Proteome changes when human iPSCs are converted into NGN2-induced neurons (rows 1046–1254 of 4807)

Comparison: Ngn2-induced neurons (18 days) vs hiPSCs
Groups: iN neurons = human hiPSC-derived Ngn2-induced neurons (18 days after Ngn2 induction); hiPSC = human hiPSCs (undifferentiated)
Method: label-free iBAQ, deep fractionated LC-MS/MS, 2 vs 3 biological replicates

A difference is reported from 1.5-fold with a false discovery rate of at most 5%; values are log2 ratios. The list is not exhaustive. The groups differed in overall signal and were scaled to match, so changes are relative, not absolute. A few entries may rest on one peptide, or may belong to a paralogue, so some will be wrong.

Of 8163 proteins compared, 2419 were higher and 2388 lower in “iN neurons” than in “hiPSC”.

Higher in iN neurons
gene,description,log2 ratio,replicates agreeing
MECP2,Methyl-CpG-binding protein 2,+3.8,2/2
SGSM1,Small G protein signaling modulator 1,+3.8,2/2
FAM168A,Protein FAM168A,+3.8,2/2
CCP110,Centriolar coiled-coil protein of 110 kDa,+3.8,2/2
TOM1L2,TOM1-like protein 2,+3.8,2/2
SEPTIN6,Septin-6,+3.8,2/2
TRIM2,Tripartite motif-containing protein 2,+3.8,2/2
CHCHD6,MICOS complex subunit MIC25,+3.8,2/2
DNM3,Dynamin-3,+3.8,2/2
SSH2,Protein phosphatase Slingshot homolog 2,+3.7,2/2
ELAVL2,ELAV-like protein 2,+3.7,2/2
CNTNAP5,Contactin-associated protein-like 5,+3.7,2/2
REM2,GTP-binding protein REM 2,+3.7,2/2
MAP1LC3B2,Microtubule-associated protein 1 light chain 3 beta 2,+3.7,2/2
EPHA3,Ephrin type-A receptor 3,+3.7,2/2
MTHFSD,Methenyltetrahydrofolate synthase domain-containing protein,+3.7,2/2
MIB2,E3 ubiquitin-protein ligase MIB2,+3.7,2/2
TCEAL5,Transcription elongation factor A protein-like 5,+3.7,2/2
CNRIP1,CB1 cannabinoid receptor-interacting protein 1,+3.7,2/2
NAV3,Neuron navigator 3,+3.7,2/2
PLXNA3,Plexin-A3,+3.7,2/2
MAPK8IP1,C-Jun-amino-terminal kinase-interacting protein 1,+3.7,2/2
RMC1,Regulator of MON1-CCZ1 complex,+3.7,2/2
CRELD1,Protein disulfide isomerase CRELD1,+3.7,2/2
FBXL20,F-box/LRR-repeat protein 20,+3.7,2/2
SLC4A8,Electroneutral sodium bicarbonate exchanger 1,+3.7,2/2
UFM1,Ubiquitin-fold modifier 1,+3.7,2/2
EPHA5,Ephrin type-A receptor 5,+3.7,2/2
PARP16,Protein mono-ADP-ribosyltransferase PARP16,+3.7,2/2
BAD,Bcl2-associated agonist of cell death,+3.7,2/2
PRNP,Major prion protein,+3.7,2/2
PLEKHA6,Pleckstrin homology domain-containing family A member 6,+3.7,2/2
KCTD16,BTB/POZ domain-containing protein KCTD16,+3.7,2/2
PIK3CA,"Phosphatidylinositol 4,5-bisphosphate 3-kinase catalytic subunit alpha isoform",+3.7,2/2
DOCK11,Dedicator of cytokinesis protein 11,+3.7,2/2
MAGI2,"Membrane-associated guanylate kinase, WW and PDZ domain-containing protein 2",+3.7,2/2
ZKSCAN1,Zinc finger protein with KRAB and SCAN domains 1,+3.7,2/2
CACNA2D1,Voltage-dependent calcium channel subunit alpha-2/delta-1,+3.7,2/2
GBA1,Lysosomal acid glucosylceramidase,+3.6,2/2
CDC42BPA,Serine/threonine-protein kinase MRCK alpha,+3.6,2/2
TMEM245,Transmembrane protein 245,+3.6,2/2
AMPH,Amphiphysin,+3.6,2/2
IFI16,Gamma-interferon-inducible protein 16,+3.6,2/2
RNPC3,RNA-binding region-containing protein 3,+3.6,2/2
PHYHIPL,Phytanoyl-CoA hydroxylase-interacting protein-like,+3.6,2/2
PEX11B,Peroxisomal membrane protein 11B,+3.6,2/2
AREL1,Apoptosis-resistant E3 ubiquitin protein ligase 1,+3.6,2/2
NEDD4L,E3 ubiquitin-protein ligase NEDD4-like,+3.6,2/2
IGSF3,Immunoglobulin superfamily member 3,+3.6,2/2
FCHSD2,F-BAR and double SH3 domains protein 2,+3.6,2/2
USP30,Ubiquitin carboxyl-terminal hydrolase 30,+3.6,2/2
NTN1,Netrin-1,+3.6,2/2
PIP4K2B,Phosphatidylinositol 5-phosphate 4-kinase type-2 beta,+3.6,2/2
SEMA6D,Semaphorin-6D,+3.6,2/2
GALC,Galactocerebrosidase,+3.6,2/2
CYB5R1,NADH-cytochrome b5 reductase 1,+3.6,2/2
CDK5,Cyclin-dependent kinase 5,+3.6,2/2
PGAP1,GPI inositol-deacylase,+3.6,2/2
HINT3,Adenosine 5'-monophosphoramidase HINT3,+3.6,2/2
UBASH3B,Ubiquitin-associated and SH3 domain-containing protein B,+3.6,2/2
APBA1,Amyloid-beta A4 precursor protein-binding family A member 1,+3.6,2/2
EIF4E3,Eukaryotic translation initiation factor 4E type 3,+3.6,2/2
SUCO,SUN domain-containing ossification factor,+3.6,2/2
HAGH,"Hydroxyacylglutathione hydrolase, mitochondrial",+3.6,2/2
CYSTM1,Cysteine-rich and transmembrane domain-containing protein 1,+3.6,2/2
KAZN,Kazrin,+3.6,2/2
CADM2,Cell adhesion molecule 2,+3.6,2/2
B4GALNT1,"Beta-1,4 N-acetylgalactosaminyltransferase 1",+3.6,2/2
LETMD1,LETM1 domain-containing protein 1,+3.6,2/2
KRIT1,Krev interaction trapped protein 1,+3.6,2/2
EML2,Echinoderm microtubule-associated protein-like 2,+3.6,2/2
DYNC2LI1,Cytoplasmic dynein 2 light intermediate chain 1,+3.6,2/2
TLCD3B,Ceramide synthase,+3.6,2/2
HCN2,Potassium/sodium hyperpolarization-activated cyclic nucleotide-gated channel 2,+3.6,2/2
COCH,Cochlin,+3.6,2/2
DGKI,Diacylglycerol kinase iota,+3.6,2/2
SEMA5B,Semaphorin-5B,+3.6,2/2
PTEN,"Phosphatidylinositol 3,4,5-trisphosphate 3-phosphatase and dual-specificity protein phosphatase PTEN",+3.6,2/2
MED13,Mediator of RNA polymerase II transcription subunit 13,+3.6,2/2
CPT1C,Palmitoyl thioesterase CPT1C,+3.6,2/2
CADM1,Cell adhesion molecule 1,+3.6,2/2
SEZ6L2,Seizure 6-like protein 2,+3.5,2/2
GLRX,Glutaredoxin-1,+3.5,2/2
VAMP2,Vesicle-associated membrane protein 2,+3.5,2/2
RBBP9,Serine hydrolase RBBP9,+3.5,2/2
PSD2,PH and SEC7 domain-containing protein 2,+3.5,2/2
MAST1,Microtubule-associated serine/threonine-protein kinase 1,+3.5,2/2
ADCY9,Adenylate cyclase type 9,+3.5,2/2
CDH4,Cadherin-4,+3.5,2/2
RAB33A,Ras-related protein Rab-33A,+3.5,2/2
TOLLIP,Toll-interacting protein,+3.5,2/2
OSBPL2,Oxysterol-binding protein-related protein 2,+3.5,2/2
NNT,"NAD(P) transhydrogenase, mitochondrial",+3.5,2/2
ACVR2A,Activin receptor type-2A,+3.5,2/2
MCAM,Cell surface glycoprotein MUC18,+3.5,2/2
LRRC57,Leucine-rich repeat-containing protein 57,+3.5,2/2
GPRASP2,G-protein coupled receptor-associated sorting protein 2,+3.5,2/2
SBF1,Myotubularin-related protein 5,+3.5,2/2
SIPA1L2,Signal-induced proliferation-associated 1-like protein 2,+3.5,2/2
MBLAC2,Acyl-coenzyme A thioesterase MBLAC2,+3.5,2/2
SNCB,Beta-synuclein,+3.5,2/2
NUDT14,Uridine diphosphate glucose pyrophosphatase NUDT14,+3.5,2/2
TNRC6C,Trinucleotide repeat-containing gene 6C protein,+3.5,2/2
FAM110B,Protein FAM110B,+3.5,2/2

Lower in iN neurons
symbol,description,log2 ratio,replicates agreeing
HMOX1,Heme oxygenase 1,-2.9,2/2
PIBF1,Progesterone-induced-blocking factor 1,-2.9,2/2
RP9,Retinitis pigmentosa 9 protein,-2.8,2/2
EPHB4,Ephrin type-B receptor 4,-2.8,2/2
KIF14,Kinesin-like protein KIF14,-2.8,2/2
EEF2K,Eukaryotic elongation factor 2 kinase,-2.8,2/2
TCF7L1,Transcription factor 7-like 1,-2.8,2/2
IDO1,"Indoleamine 2,3-dioxygenase 1",-2.8,2/2
CEBPB,CCAAT/enhancer-binding protein beta,-2.8,2/2
RCC2,Protein RCC2,-2.8,2/2
TARBP1,tRNA (guanosine(18)-2'-O)-methyltransferase TARBP1,-2.8,2/2
ARHGAP19,Rho GTPase-activating protein 19,-2.8,2/2
HAUS4,HAUS augmin-like complex subunit 4,-2.8,2/2
UTP25,U3 small nucleolar RNA-associated protein 25 homolog,-2.8,2/2
NABP2,SOSS complex subunit B1,-2.8,2/2
NLE1,Notchless protein homolog 1,-2.8,2/2
UBE2C,Ubiquitin-conjugating enzyme E2 C,-2.8,2/2
ZRANB3,DNA annealing helicase and endonuclease ZRANB3,-2.8,2/2
ATAD5,ATPase family AAA domain-containing protein 5,-2.8,2/2
PTPN13,Tyrosine-protein phosphatase non-receptor type 13,-2.8,2/2
SAV1,Protein salvador homolog 1,-2.8,2/2
TOE1,Target of EGR1 protein 1,-2.8,2/2
LRRC45,Leucine-rich repeat-containing protein 45,-2.8,2/2
RANGRF,Ran guanine nucleotide release factor,-2.8,2/2
GFER,FAD-linked sulfhydryl oxidase ALR,-2.8,2/2
GTSE1,G2 and S phase-expressed protein 1,-2.8,2/2
TCF3,Transcription factor E2-alpha,-2.8,2/2
PIH1D1,PIH1 domain-containing protein 1,-2.8,2/2
RABAC1,Prenylated Rab acceptor protein 1,-2.8,2/2
C18orf21,UPF0711 protein C18orf21,-2.8,2/2
CUSTOS,Protein CUSTOS,-2.8,2/2
AKR1B15,Aldo-keto reductase family 1 member B15,-2.8,2/2
SLC2A1,"Solute carrier family 2, facilitated glucose transporter member 1",-2.8,2/2
ARAP1,"Arf-GAP with Rho-GAP domain, ANK repeat and PH domain-containing protein 1",-2.8,2/2
TIMM8B,Mitochondrial import inner membrane translocase subunit Tim8 B,-2.7,2/2
UGP2,UTP--glucose-1-phosphate uridylyltransferase,-2.7,2/2
FHL2,Four and a half LIM domains protein 2,-2.7,2/2
CHEK2,Serine/threonine-protein kinase Chk2,-2.7,2/2
REXO2,"Oligoribonuclease, mitochondrial",-2.7,2/2
DNAJC2,DnaJ homolog subfamily C member 2,-2.7,2/2
TTC27,Tetratricopeptide repeat protein 27,-2.7,2/2
PLCB3,"1-phosphatidylinositol 4,5-bisphosphate phosphodiesterase beta-3",-2.7,2/2
SOX21,Transcription factor SOX-21,-2.7,2/2
PAICS,Bifunctional phosphoribosylaminoimidazole carboxylase/phosphoribosylaminoimidazole succinocarboxamide synthetase,-2.7,2/2
NCAPH,Condensin complex subunit 2,-2.7,2/2
GLT1D1,Glycosyltransferase 1 domain-containing protein 1,-2.7,2/2
TOP2A,DNA topoisomerase 2-alpha,-2.7,2/2
DTL,Denticleless protein homolog,-2.7,2/2
CDC20,Cell division cycle protein 20 homolog,-2.7,2/2
DSP,Desmoplakin,-2.7,2/2
NUDT1,Oxidized purine nucleoside triphosphate hydrolase,-2.7,2/2
FSTL1,Follistatin-related protein 1,-2.7,2/2
PCNA,Proliferating cell nuclear antigen,-2.7,2/2
RAB27A,Ras-related protein Rab-27A,-2.7,2/2
THEMIS2,Protein THEMIS2,-2.7,2/2
RMND5A,E3 ubiquitin-protein transferase RMND5A,-2.7,2/2
TFB2M,"Dimethyladenosine transferase 2, mitochondrial",-2.7,2/2
HMBS,Porphobilinogen deaminase,-2.7,2/2
RTKN,Rhotekin,-2.7,2/2
CHD1L,Chromodomain-helicase-DNA-binding protein 1-like,-2.7,2/2
IMPA2,Inositol monophosphatase 2,-2.7,2/2
PMF1,Polyamine-modulated factor 1,-2.7,2/2
INTU,Protein inturned,-2.7,2/2
SH3BP1,SH3 domain-binding protein 1,-2.7,2/2
PRPS2,Ribose-phosphate pyrophosphokinase 2,-2.7,2/2
ADAMTS19,A disintegrin and metalloproteinase with thrombospondin motifs 19,-2.7,2/2
MAPKAPK3,MAP kinase-activated protein kinase 3,-2.6,2/2
KNL1,Outer kinetochore KNL1 complex subunit KNL1,-2.6,2/2
PSMG1,Proteasome assembly chaperone 1,-2.6,2/2
PASK,PAS domain-containing serine/threonine-protein kinase,-2.6,2/2
KCTD20,BTB/POZ domain-containing protein KCTD20,-2.6,2/2
FZD2,Frizzled-2,-2.6,2/2
F11R,Junctional adhesion molecule A,-2.6,2/2
IRF3,Interferon regulatory factor 3,-2.6,2/2
CHAF1A,Chromatin assembly factor 1 subunit A,-2.6,2/2
TOM1L1,TOM1-like protein 1,-2.6,2/2
ENO3,Beta-enolase,-2.6,2/2
ACOT13,Acyl-coenzyme A thioesterase 13,-2.6,2/2
MAB21L1,Putative nucleotidyltransferase MAB21L1,-2.6,2/2
RPL12,Large ribosomal subunit protein uL11,-2.6,2/2
BLTP1,Bridge-like lipid transfer protein family member 1,-2.6,2/2
NGRN,Neugrin,-2.6,2/2
GALNT7,N-acetylgalactosaminyltransferase 7,-2.6,2/2
UTP18,U3 small nucleolar RNA-associated protein 18 homolog,-2.6,2/2
ROMO1,Reactive oxygen species modulator 1,-2.6,2/2
OLFML3,Olfactomedin-like protein 3,-2.6,2/2
GEMIN6,Gem-associated protein 6,-2.6,2/2
CEP135,Centrosomal protein of 135 kDa,-2.6,2/2
CLTCL1,Clathrin heavy chain 2,-2.6,2/2
SMAP,Small acidic protein,-2.6,2/2
MCMBP,Mini-chromosome maintenance complex-binding protein,-2.6,2/2
CHCHD2,Coiled-coil-helix-coiled-coil-helix domain-containing protein 2,-2.6,2/2
PUS7,Pseudouridylate synthase 7 homolog,-2.6,2/2
RPL31,Large ribosomal subunit protein eL31,-2.6,2/2
ZSCAN25,Zinc finger and SCAN domain-containing protein 25,-2.6,2/2
MAF1,Repressor of RNA polymerase III transcription MAF1 homolog,-2.6,2/2
GALNT12,Polypeptide N-acetylgalactosaminyltransferase 12,-2.6,2/2
LZTS2,Leucine zipper putative tumor suppressor 2,-2.6,2/2
NUP62,Nuclear pore glycoprotein p62,-2.6,2/2
ISG20L2,Interferon-stimulated 20 kDa exonuclease-like 2,-2.6,2/2
EMG1,Ribosomal RNA small subunit methyltransferase NEP1,-2.6,2/2
NCAPG,Condensin complex subunit 3,-2.6,2/2
OGFOD1,Prolyl 3-hydroxylase OGFOD1,-2.6,2/2
MGME1,Mitochondrial genome maintenance exonuclease 1,-2.6,2/2
APEX2,DNA-(apurinic or apyrimidinic site) endonuclease 2,-2.6,2/2